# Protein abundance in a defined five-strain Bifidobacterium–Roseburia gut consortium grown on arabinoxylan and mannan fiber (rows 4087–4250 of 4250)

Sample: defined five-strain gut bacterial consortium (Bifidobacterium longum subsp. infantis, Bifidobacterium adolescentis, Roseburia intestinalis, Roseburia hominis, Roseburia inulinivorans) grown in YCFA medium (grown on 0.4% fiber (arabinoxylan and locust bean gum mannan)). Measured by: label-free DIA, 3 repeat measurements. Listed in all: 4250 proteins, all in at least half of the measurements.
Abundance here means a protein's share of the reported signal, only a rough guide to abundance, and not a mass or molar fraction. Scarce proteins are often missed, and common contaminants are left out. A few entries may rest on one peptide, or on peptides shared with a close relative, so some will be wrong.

4087. RHOM_07685 (Peptidoglycan glycosyltransferase) [G2SWX4] from Roseburia hominis | 1 ppm
4088. pdxT (Pyridoxal 5'-phosphate synthase subunit PdxT) [A1A3A4] from Bifidobacterium adolescentis | 1 ppm
4089. Blon_2112 (Protein tyrosine phosphatase) [B7GUM8] from Bifidobacterium longum | 1 ppm
4090. BAD_0287 (Helicase) [A1A035] from Bifidobacterium adolescentis | 1 ppm
4091. RHOM_14650 (Beta-glucuronidase) [G2T5P0] from Roseburia hominis | 1 ppm
4092. RHOM_16745 (Serine-type D-Ala-D-Ala carboxypeptidase) [G2T514] from Roseburia hominis | 1 ppm
4093. Blon_0643 (UDP-N-acetylglucosamine diphosphorylase) [B7GPM0] from Bifidobacterium longum | 1 ppm
4094. map (Methionine aminopeptidase) [A1A0K7] from Bifidobacterium adolescentis | 1 ppm
4095. BAD_1421 (Uncharacterized protein) [A1A3B9] from Bifidobacterium adolescentis | 1 ppm
4096. scpA (Segregation and condensation protein A) [C7GDJ2] from Roseburia intestinalis | 1 ppm
4097. RHOM_11635 (Alkyl hydroperoxide reductase) [G2SY09] from Roseburia hominis | 1 ppm
4098. Blon_1586 (Ribosomal RNA small subunit methyltransferase E) [B7GS85] from Bifidobacterium longum | 1 ppm
4099. dnaA (Chromosomal replication initiator protein DnaA) [B7GSF9] from Bifidobacterium longum | 0.99 ppm
4100. Blon_0690 (ATPase associated with various cellular activities, AAA_3) [B7GPR4] from Bifidobacterium longum | 0.99 ppm
4101. pepP (Xaa-Pro aminopeptidase) [A1A2D7] from Bifidobacterium adolescentis | 0.99 ppm
4102. Blon_1697 (pyridoxal kinase) [B7GSU3] from Bifidobacterium longum | 0.98 ppm
4103. relA (Probable GTP pyrophosphokinase) [A1A250] from Bifidobacterium adolescentis | 0.98 ppm
4104. BAD_0958 (Probable glycosyltransferase) [A1A206] from Bifidobacterium adolescentis | 0.97 ppm
4105. BAD_1347 (Possible alpha beta hydrolase) [A1A345] from Bifidobacterium adolescentis | 0.97 ppm
4106. BAD_1519 (Possible ATP binding protein of ABC transporter) [A1A3L7] from Bifidobacterium adolescentis | 0.97 ppm
4107. RHOM_00815 (Class I SAM-dependent methyltransferase) [G2SZN6] from Roseburia hominis | 0.97 ppm
4108. dnaX (DNA-directed DNA polymerase) [A0ZZN5] from Bifidobacterium adolescentis | 0.96 ppm
4109. tesB (Acyl-CoA thioesterase II) [A1A0G2] from Bifidobacterium adolescentis | 0.96 ppm
4110. Blon_1693 (Two component transcriptional regulator, LuxR family) [B7GST9] from Bifidobacterium longum | 0.96 ppm
4111. bgaB (Beta-galactosidase BgaB) [A1A399] from Bifidobacterium adolescentis | 0.96 ppm
4112. immR_3 (HTH-type transcriptional regulator ImmR) [A0AAQ2Z738] from Roseburia intestinalis | 0.96 ppm
4113. RIL182_02574 (Peptide maturation system acyl carrier-related protein) [C7GHL4] from Roseburia intestinalis | 0.95 ppm
4114. Blon_1170 (Uncharacterized protein) [B7GR30] from Bifidobacterium longum | 0.94 ppm
4115. Blon_0968 (DUF3071 domain-containing protein) [B7GQI7] from Bifidobacterium longum | 0.94 ppm
4116. trxB (Thioredoxin reductase) [A1A3X1] from Bifidobacterium adolescentis | 0.94 ppm
4117. RHOM_02760 (Cell wall hydrolase) [G2T030] from Roseburia hominis | 0.94 ppm
4118. Blon_1645 (Glyoxalase/bleomycin resistance protein/dioxygenase) [B7GSE1] from Bifidobacterium longum | 0.93 ppm
4119. BAD_0944 (Narrowly conserved hypothetical transmembrane protein) [A1A1Z2] from Bifidobacterium adolescentis | 0.92 ppm
4120. ruvB (Holliday junction branch migration complex subunit RuvB) [A1A1K3] from Bifidobacterium adolescentis | 0.92 ppm
4121. BAD_0710 (Possible ABC transporter component) [A1A1A8] from Bifidobacterium adolescentis | 0.92 ppm
4122. trmD (tRNA (guanine-N(1)-)-methyltransferase) [B7GMW8] from Bifidobacterium longum | 0.92 ppm
4123. obg (GTPase Obg) [C0FY84] from Roseburia inulinivorans | 0.92 ppm
4124. Blon_0775 (Hydrolase) [B7GPZ8] from Bifidobacterium longum | 0.91 ppm
4125. xerD_2 (Tyrosine recombinase XerD) [A0AAQ2UG26] from Roseburia intestinalis | 0.91 ppm
4126. RHOM_04685 (GTP-binding protein EngA) [G2T2B2] from Roseburia hominis | 0.91 ppm
4127. BAD_0711 (Possible ABC transporter component) [A1A1A9] from Bifidobacterium adolescentis | 0.91 ppm
4128. Blon_0835 (ABC transporter related) [B7GQ57] from Bifidobacterium longum | 0.9 ppm
4129. RIL182_03650 (Plasmid recombination enzyme) [A0AAQ2Z851] from Roseburia intestinalis | 0.9 ppm
4130. Blon_0403 (Cell division protein) [B7GN18] from Bifidobacterium longum | 0.9 ppm
4131. Blon_1866 (Helicase) [B7GTN1] from Bifidobacterium longum | 0.89 ppm
4132. Blon_0760 (Extracellular solute-binding protein, family 3) [B7GPY4] from Bifidobacterium longum | 0.89 ppm
4133. RHOM_01125 (GyrI-like small molecule binding domain-containing protein) [G2SZB3] from Roseburia hominis | 0.88 ppm
4134. argR (Arginine repressor) [B7GTP1] from Bifidobacterium longum | 0.88 ppm
4135. RHOM_08155 (Prolow-density lipoprotein receptor-related protein 1-like beta-propeller domain-containing protein) [G2T2W8] from Roseburia hominis | 0.87 ppm
4136. cph2_3 (Cyclic diguanylate phosphodiesterase (EAL) domain protein) [C7G6B2] from Roseburia intestinalis | 0.87 ppm
4137. C0FTF8 (Oxidoreductase, short chain dehydrogenase/reductase family protein) from Roseburia inulinivorans | 0.87 ppm
4138. BAD_1223 (Ppx/GppA phosphatase N-terminal domain-containing protein) [A1A2S1] from Bifidobacterium adolescentis | 0.86 ppm
4139. Blon_0227 (Replicative DNA helicase) [B7GTD3] from Bifidobacterium longum | 0.86 ppm
4140. RHOM_14330 (ABC transporter substrate-binding protein) [G2T4K5] from Roseburia hominis | 0.86 ppm
4141. Blon_0374 (Regulatory protein, LacI) [B7GMY9] from Bifidobacterium longum | 0.84 ppm
4142. murG (UDP-N-acetylglucosamine--N-acetylmuramyl-(pentapeptide) pyrophosphoryl-undecaprenol N-acetylglucosamine transferase) [B7GQ78] from Bifidobacterium longum | 0.84 ppm
4143. Blon_0971 ((P)ppGpp synthetase I, SpoT/RelA) [B7GQJ0] from Bifidobacterium longum | 0.83 ppm
4144. Blon_0102 (Peptidase S1 and S6, chymotrypsin/Hap) [B7GSQ3] from Bifidobacterium longum | 0.82 ppm
4145. RIL182_02086 (AP2 domain protein) [C7GDG7] from Roseburia intestinalis | 0.81 ppm
4146. Blon_1865 (HAD-superfamily hydrolase, subfamily IIA) [B7GTN0] from Bifidobacterium longum | 0.8 ppm
4147. Blon_0820 (2,5-didehydrogluconate reductase) [B7GQ43] from Bifidobacterium longum | 0.8 ppm
4148. RHOM_02060 (DNA methylase adenine-specific domain-containing protein) [G2T0K2] from Roseburia hominis | 0.79 ppm
4149. RIL182_02267 (Uncharacterized protein) [C7GC25] from Roseburia intestinalis | 0.79 ppm
4150. Blon_1678 (RelB antitoxin) [B7GSS4] from Bifidobacterium longum | 0.79 ppm
4151. hisS (Histidine--tRNA ligase) [A1A0X3] from Bifidobacterium adolescentis | 0.78 ppm
4152. RHOM_10870 (DNA-binding protein) [G2T3Z6] from Roseburia hominis | 0.78 ppm
4153. tmk (Thymidylate kinase) [A0ZZR0] from Bifidobacterium adolescentis | 0.78 ppm
4154. RHOM_03080 (TRAP dicarboxylate transporter subunit DctP) [G2T0Q6] from Roseburia hominis | 0.78 ppm
4155. spkD (Serine/threonine-protein kinase D) [A0AAQ2U8Q6] from Roseburia intestinalis | 0.77 ppm
4156. RHOM_08800 (Sensory transduction system regulatory protein) [G2T3Q7] from Roseburia hominis | 0.76 ppm
4157. A0AAQ2UCL9 (Sporulation initiation factor Spo0A C-terminal domain-containing protein) from Roseburia intestinalis | 0.76 ppm
4158. BAD_1591 (tRNA/rRNA methyltransferase protein) [A1A3T9] from Bifidobacterium adolescentis | 0.76 ppm
4159. menH_2 (2-succinyl-6-hydroxy-2, 4-cyclohexadiene-1-carboxylate synthase) [C7GEK6] from Roseburia intestinalis | 0.75 ppm
4160. Blon_2265 (Forkhead-associated protein) [B7GNG7] from Bifidobacterium longum | 0.74 ppm
4161. C0FN92 (Helix-turn-helix domain-containing protein) from Roseburia inulinivorans | 0.74 ppm
4162. Blon_0788 (Oligosaccharide/H+ symporter, major facilitator superfamily (MFS)) [B7GQ11] from Bifidobacterium longum | 0.73 ppm
4163. RIL182_00963 (Lipoprotein) [A0AAQ2UAD4] from Roseburia intestinalis | 0.72 ppm
4164. trpBC (Multifunctional fusion protein) [A1A1I8] from Bifidobacterium adolescentis | 0.71 ppm
4165. thrC (Threonine synthase) [A1A1V1] from Bifidobacterium adolescentis | 0.71 ppm
4166. RHOM_00920 (Spore protein YkvP/CgeB glycosyl transferase-like domain-containing protein) [G2SZ72] from Roseburia hominis | 0.71 ppm
4167. RIL182_01462 (PET hydrolase/cutinase-like domain-containing protein) [C7GF76] from Roseburia intestinalis | 0.7 ppm
4168. BAD_1498 (Glycosyltransferase 2-like domain-containing protein) [A1A3J6] from Bifidobacterium adolescentis | 0.69 ppm
4169. lspA (Lipoprotein signal peptidase) [C7GEB3] from Roseburia intestinalis | 0.69 ppm
4170. parA (Chromosome partitioning protein ParA) [A1A3X3] from Bifidobacterium adolescentis | 0.67 ppm
4171. RHOM_06340 (Exodeoxyribonuclease) [G2T1F7] from Roseburia hominis | 0.67 ppm
4172. cstA (Carbon starvation protein A) [C7G5A8] from Roseburia intestinalis | 0.66 ppm
4173. RHOM_00625 (Flagellar hook-associated protein 1) [G2SZJ8] from Roseburia hominis | 0.66 ppm
4174. Blon_0731 (Iron-sulfur cluster carrier protein) [B7GPV5] from Bifidobacterium longum | 0.65 ppm
4175. rtcB (3'-phosphate/5'-hydroxy nucleic acid ligase) [C7G929] from Roseburia intestinalis | 0.65 ppm
4176. Blon_1338 (Putative transcriptional regulator, XRE family) [B7GRJ6] from Bifidobacterium longum | 0.65 ppm
4177. ispH (4-hydroxy-3-methylbut-2-enyl diphosphate reductase) [B7GQB8] from Bifidobacterium longum | 0.64 ppm
4178. potD (ABC transporter, solute-binding protein) [C7GCE2] from Roseburia intestinalis | 0.64 ppm
4179. BAD_0433 (Possible XylR-type repressor) [A1A0I1] from Bifidobacterium adolescentis | 0.64 ppm
4180. RHOM_00150 (Magnesium transporter MgtE) [G2SZ01] from Roseburia hominis | 0.63 ppm
4181. BAD_1356 (Uncharacterized protein) [A1A354] from Bifidobacterium adolescentis | 0.63 ppm
4182. trpS (Tryptophan--tRNA ligase) [A0ZZC5] from Bifidobacterium adolescentis | 0.63 ppm
4183. RIL182_02027 (Uncharacterized protein) [A0AAQ2UE26] from Roseburia intestinalis | 0.63 ppm
4184. ubiG_2 (Ubiquinone biosynthesis O-methyltransferase) [A0AAQ2UDY9] from Roseburia intestinalis | 0.62 ppm
4185. Blon_0552 (Bifunctional folate synthesis protein) [B7GP53] from Bifidobacterium longum | 0.62 ppm
4186. rhaS_1 (HTH-type transcriptional activator RhaS) [C7G9P5] from Roseburia intestinalis | 0.62 ppm
4187. rnfD (Ion-translocating oxidoreductase complex subunit D) [G2T308] from Roseburia hominis | 0.61 ppm
4188. xynB (Xylan beta-1,4-xylosidase) [A1A2Q1] from Bifidobacterium adolescentis | 0.6 ppm
4189. BAD_1330 (ABC transporter) [A1A328] from Bifidobacterium adolescentis | 0.6 ppm
4190. jag (R3H domain-containing protein) [A1A3X5] from Bifidobacterium adolescentis | 0.59 ppm
4191. BAD_1488 (ATPase) [A1A3I6] from Bifidobacterium adolescentis | 0.59 ppm
4192. hisC (Histidinol-phosphate aminotransferase) [B7GQ47] from Bifidobacterium longum | 0.59 ppm
4193. apu (Alpha amylase, catalytic domain protein) [C7GFQ6] from Roseburia intestinalis | 0.58 ppm
4194. RIL182_03464 (DUF1275 domain-containing protein) [C7G8D6] from Roseburia intestinalis | 0.58 ppm
4195. glmS (Glutamine--fructose-6-phosphate aminotransferase [isomerizing]) [B7GUD9] from Bifidobacterium longum | 0.58 ppm
4196. BAD_1162 (Hydrolase) [A1A2L0] from Bifidobacterium adolescentis | 0.58 ppm
4197. resE_2 (histidine kinase) [C7GE15] from Roseburia intestinalis | 0.57 ppm
4198. cpsY (LysR-type transcriptional regulator) [A1A1G5] from Bifidobacterium adolescentis | 0.57 ppm
4199. engA (GTPase Der) [A1A1L3] from Bifidobacterium adolescentis | 0.55 ppm
4200. Blon_0739 (Orotidine-5'-phosphate decarboxylase) [B7GPW3] from Bifidobacterium longum | 0.55 ppm
4201. RHOM_13540 (UvrABC system protein A) [G2T5G6] from Roseburia hominis | 0.55 ppm
4202. C0FZQ5 (histidine kinase) from Roseburia inulinivorans | 0.54 ppm
4203. RHOM_00830 (Aminotransferase) [G2SZN9] from Roseburia hominis | 0.54 ppm
4204. BAD_0647 (Septum formation initiator family protein) [A1A145] from Bifidobacterium adolescentis | 0.54 ppm
4205. Blon_1891 (Dihydrolipoamide dehydrogenase) [B7GTQ6] from Bifidobacterium longum | 0.53 ppm
4206. Blon_0081 (Protein phosphatase 2C domain protein) [B7GSN3] from Bifidobacterium longum | 0.53 ppm
4207. Blon_2072 (Phosphatidate phosphatase APP1 catalytic domain-containing protein) [B7GUJ0] from Bifidobacterium longum | 0.53 ppm
4208. Blon_0314 (DUF8094 domain-containing protein) [B7GTZ8] from Bifidobacterium longum | 0.5 ppm
4209. RHOM_07100 (Uncharacterized protein) [G2T3G4] from Roseburia hominis | 0.5 ppm
4210. Blon_0783 (Isoprenyl transferase) [B7GQ06] from Bifidobacterium longum | 0.49 ppm
4211. RIL182_02031 (Uncharacterized protein) [C7G9X6] from Roseburia intestinalis | 0.49 ppm
4212. msmE (Sugar binding protein of ABC transporter system) [A1A3S2] from Bifidobacterium adolescentis | 0.48 ppm
4213. fba (Fructose-bisphosphate aldolase) [A0ZZG4] from Bifidobacterium adolescentis | 0.48 ppm
4214. Blon_1608 (Transglutaminase domain protein) [B7GSA7] from Bifidobacterium longum | 0.48 ppm
4215. Blon_1902 (DUF4012 domain-containing protein) [B7GTR6] from Bifidobacterium longum | 0.48 ppm
4216. RHOM_14985 (Alpha-glucosidase) [G2SYK6] from Roseburia hominis | 0.47 ppm
4217. RIL182_01573 (Selenium-dependent hydroxylase accessory protein YqeC) [A0AAQ2Z6C9] from Roseburia intestinalis | 0.47 ppm
4218. BAD_1461 (Orotate phosphoribosyltransferase) [A1A3F9] from Bifidobacterium adolescentis | 0.47 ppm
4219. Blon_0982 (protein adenylyltransferase) [B7GQJ9] from Bifidobacterium longum | 0.47 ppm
4220. tsaD (tRNA N6-adenosine threonylcarbamoyltransferase) [A1A1Q5] from Bifidobacterium adolescentis | 0.46 ppm
4221. Blon_2019 (ABC-type polar-amino-acid transporter) [B7GUE0] from Bifidobacterium longum | 0.46 ppm
4222. BAD_1055 (Hypothetical RNA methyltransferase) [A1A2A3] from Bifidobacterium adolescentis | 0.45 ppm
4223. RHOM_14425 (Transglutaminase-like domain-containing protein) [G2T4M4] from Roseburia hominis | 0.45 ppm
4224. Blon_1907 (Uncharacterized protein) [B7GU33] from Bifidobacterium longum | 0.44 ppm
4225. BAD_1057 (DUF3710 domain-containing protein) [A1A2A5] from Bifidobacterium adolescentis | 0.44 ppm
4226. nrdR (Transcriptional repressor NrdR) [B7GQ66] from Bifidobacterium longum | 0.43 ppm
4227. araP_1 (L-arabinose transport system permease protein AraP) [A0AAQ2UAM2] from Roseburia intestinalis | 0.43 ppm
4228. Blon_1643 (Haloacid dehalogenase) [B7GSD9] from Bifidobacterium longum | 0.42 ppm
4229. smc (Chromosome partition protein Smc) [B7GQB1] from Bifidobacterium longum | 0.42 ppm
4230. RHOM_00615 (Flagellar protein FlgN) [G2SZJ6] from Roseburia hominis | 0.41 ppm
4231. fliA_2 (RNA polymerase sigma factor FliA) [A0AAQ2UAU4] from Roseburia intestinalis | 0.41 ppm
4232. Blon_0716 (AAA ATPase, central domain protein) [B7GPU0] from Bifidobacterium longum | 0.41 ppm
4233. Blon_0098 (Type II toxin-antitoxin system PemK/MazF family toxin) [B7GSQ0] from Bifidobacterium longum | 0.41 ppm
4234. BAD_0448 (L-threonylcarbamoyladenylate synthase) [A1A0J6] from Bifidobacterium adolescentis | 0.4 ppm
4235. dcd (dCTP deaminase, dUMP-forming) [B7GPC4] from Bifidobacterium longum | 0.4 ppm
4236. thiS (Thiamine biosynthesis protein ThiS) [C7G5L9] from Roseburia intestinalis | 0.4 ppm
4237. ribF (Riboflavin kinase) [A1A0A5] from Bifidobacterium adolescentis | 0.39 ppm
4238. RHOM_13270 (DUF1016 domain-containing protein) [G2T4F5] from Roseburia hominis | 0.39 ppm
4239. RHOM_12740 (Nuclease SbcCD subunit C) [G2SY68] from Roseburia hominis | 0.36 ppm
4240. glnE (Glutamate-ammonia-ligase adenylyltransferase) [A1A1F6] from Bifidobacterium adolescentis | 0.36 ppm
4241. adaA_2 (Bifunctional transcriptional activator/DNA repair enzyme AdaA) [C7GFI0] from Roseburia intestinalis | 0.32 ppm
4242. RHOM_08135 (Ppx/GppA phosphatase) [G2T2W4] from Roseburia hominis | 0.31 ppm
4243. Blon_2127 (Proteasome accessory factor PafA2) [B7GUP2] from Bifidobacterium longum | 0.31 ppm
4244. RHOM_15025 (Putative two-component system response regulator) [G2SYL4] from Roseburia hominis | 0.31 ppm
4245. Blon_2187 (Transcriptional regulator, BadM/Rrf2 family) [B7GN92] from Bifidobacterium longum | 0.31 ppm
4246. RIL182_02244 (Uncharacterized protein) [C7GC05] from Roseburia intestinalis | 0.3 ppm
4247. BAD_1568 (Possible NADPH-flavin oxidoreductase) [A1A3R6] from Bifidobacterium adolescentis | 0.27 ppm
4248. Blon_0920 (Uncharacterized protein) [B7GQE0] from Bifidobacterium longum | 0.19 ppm
4249. BAD_1337 (Probable transcriptional regulator with cyclic nucleotide-binding domain) [A1A335] from Bifidobacterium adolescentis | 0.18 ppm
4250. Blon_2438 (ABC transporter related) [B7GP97] from Bifidobacterium longum | 0.12 ppm